Title: Escherichia coli K12 ΔpdxJ proteins captured by the PL10 pyridoxal probe

PL10 is a pyridoxal analogue modified at the pyridine ring and carrying an alkyne handle. Once phosphorylated in the cell, it can occupy the cofactor site of pyridoxal 5'-phosphate (PLP)-dependent enzymes. Live E. coli K12 ΔpdxJ, which cannot make PLP, was labelled with the probe, and bound proteins were reduced, clicked to biotin, enriched on avidin and compared with a DMSO control.

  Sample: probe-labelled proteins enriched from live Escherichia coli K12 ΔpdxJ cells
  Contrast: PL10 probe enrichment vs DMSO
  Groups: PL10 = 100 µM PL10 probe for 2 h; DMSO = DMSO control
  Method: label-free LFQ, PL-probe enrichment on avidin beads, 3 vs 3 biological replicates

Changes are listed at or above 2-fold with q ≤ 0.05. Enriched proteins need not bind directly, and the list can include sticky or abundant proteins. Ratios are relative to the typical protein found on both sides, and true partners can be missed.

Of 1047 proteins compared, 62 were enriched.

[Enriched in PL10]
yggS (Pyridoxal phosphate homeostasis protein): 320-fold, 3/3 agree; folC (Dihydrofolate synthase/folylpolyglutamate synthase): 39-fold, 3/3 agree; ldcC (Constitutive lysine decarboxylase): 31-fold, 3/3 agree; selA (L-seryl-tRNA(Sec) selenium transferase): 27-fold, 3/3 agree; ydfZ (Putative selenoprotein YdfZ): 20-fold, 3/3 agree; yniA (Probable ketoamine kinase YniA): 15-fold, 3/3 agree; ubiH (2-octaprenyl-6-methoxyphenol hydroxylase): 14-fold, 3/3 agree; nfsA (Oxygen-insensitive NADPH nitroreductase): 12-fold, 3/3 agree; hisI (Histidine biosynthesis bifunctional protein HisIE): 11-fold, 3/3 agree; cysH (Phosphoadenosine 5'-phosphosulfate reductase): 10-fold, 3/3 agree; sbmC (DNA gyrase inhibitor): 9.5-fold, 3/3 agree; tyrB (Aromatic-amino-acid aminotransferase): 8.4-fold, 3/3 agree; murF (UDP-N-acetylmuramoyl-tripeptide--D-alanyl-D-alanine ligase): 7.7-fold, 3/3 agree; icd (Isocitrate dehydrogenase [NADP]): 7.6-fold, 3/3 agree; rplO (Large ribosomal subunit protein uL15): 7.6-fold, 3/3 agree; rplF (Large ribosomal subunit protein uL6): 7.1-fold, 3/3 agree; cysM (Cysteine synthase B): 6.4-fold, 3/3 agree; hisC (Histidinol-phosphate aminotransferase): 6.4-fold, 3/3 agree; hslV (ATP-dependent protease subunit HslV): 5.9-fold, 3/3 agree; argD (Acetylornithine/succinyldiaminopimelate aminotransferase): 5.9-fold, 3/3 agree; trpB (Tryptophan synthase beta chain): 5.6-fold, 3/3 agree; moaB (Molybdenum cofactor biosynthesis protein B): 5-fold, 3/3 agree; prlC (Oligopeptidase A): 4.6-fold, 3/3 agree; tcyJ (L-cystine-binding protein TcyJ): 4.6-fold, 3/3 agree; dut (Deoxyuridine 5'-triphosphate nucleotidohydrolase): 3.8-fold, 3/3 agree.
apt (Adenine phosphoribosyltransferase): 3.7-fold, 3/3 agree; clpA (ATP-dependent Clp protease ATP-binding subunit ClpA): 3.7-fold, 3/3 agree; alr (Alanine racemase, biosynthetic): 3.7-fold, 3/3 agree; hemE (Uroporphyrinogen decarboxylase): 3.4-fold, 3/3 agree; yciK (Uncharacterized oxidoreductase YciK): 3.3-fold, 3/3 agree; dcp (Dipeptidyl carboxypeptidase): 3.3-fold, 3/3 agree; dapD (2,3,4,5-tetrahydropyridine-2,6-dicarboxylate N-succinyltransferase): 3.2-fold, 3/3 agree; rfbC (dTDP-4-dehydrorhamnose 3,5-epimerase): 3.2-fold, 3/3 agree; yajQ (Nucleotide-binding protein YajQ): 3-fold, 3/3 agree; pdxI (Pyridoxine 4-dehydrogenase): 3-fold, 3/3 agree; rho (Transcription termination factor Rho): 3-fold, 3/3 agree; gmhA (Phosphoheptose isomerase): 3-fold, 3/3 agree; zwf (Glucose-6-phosphate 1-dehydrogenase): 2.9-fold, 3/3 agree; lsrF (3-hydroxy-5-phosphonooxypentane-2,4-dione thiolase): 2.9-fold, 3/3 agree; gshA (Glutamate--cysteine ligase): 2.9-fold, 3/3 agree; purE (N5-carboxyaminoimidazole ribonucleotide mutase): 2.8-fold, 3/3 agree; acnB (Aconitate hydratase B): 2.8-fold, 3/3 agree; yaaA (DNA-binding and peroxide stress resistance protein YaaA): 2.8-fold, 3/3 agree; osmY (Osmotically-inducible protein Y): 2.7-fold, 3/3 agree; cysK (Cysteine synthase A): 2.7-fold, 3/3 agree; wecE (dTDP-4-amino-4,6-dideoxygalactose transaminase): 2.7-fold, 3/3 agree; solA (N-methyl-L-tryptophan oxidase): 2.5-fold, 3/3 agree; skp (Chaperone protein Skp): 2.5-fold, 3/3 agree; folX (Dihydroneopterin triphosphate 2'-epimerase): 2.5-fold, 3/3 agree; folD (Bifunctional protein FolD): 2.4-fold, 3/3 agree.
ydgH (Protein YdgH): 2.3-fold, 3/3 agree; aroA (3-phosphoshikimate 1-carboxyvinyltransferase): 2.2-fold, 3/3 agree; glmU (Bifunctional protein GlmU): 2.2-fold, 3/3 agree; cysQ (3'(2'),5'-bisphosphate nucleotidase CysQ): 2.2-fold, 3/3 agree; lysA (Diaminopimelate decarboxylase): 2.2-fold, 3/3 agree; fadB (Fatty acid oxidation complex subunit alpha): 2.1-fold, 3/3 agree; rpsC (Small ribosomal subunit protein uS3): 2.1-fold, 3/3 agree; murE (UDP-N-acetylmuramoyl-L-alanyl-D-glutamate--2,6-diaminopimelate ligase): 2.1-fold, 3/3 agree; tyrA (T-protein): 2.1-fold, 3/3 agree; pyrD (Dihydroorotate dehydrogenase (quinone)): 2.1-fold, 3/3 agree; coaBC (Coenzyme A biosynthesis bifunctional protein CoaBC): 2.1-fold, 3/3 agree; grxB (Glutaredoxin 2): 2.1-fold, 3/3 agree.

Alongside YggS, the PLP enzymes LdcC, SelA, the aminotransferases TyrB, HisC and ArgD, CysM, tryptophan synthase beta and alanine racemase are enriched. A distinct set of non-PLP proteins also rises, including folylpolyglutamate synthase FolC, the putative selenoprotein YdfZ and some ribosomal proteins, which likely reflects probe-specific off-target binding.